**Daphnia magna APZ42_028670 (40S ribosomal protein S7) [A0A0P5Z386]**

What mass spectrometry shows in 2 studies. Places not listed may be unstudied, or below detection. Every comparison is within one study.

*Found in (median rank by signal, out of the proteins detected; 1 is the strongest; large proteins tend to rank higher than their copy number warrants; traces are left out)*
gut	#78 of 5000 (1 study)
whole body	#130 of 4400 (1 study)
whole organism	#270 of 2300 (1 study)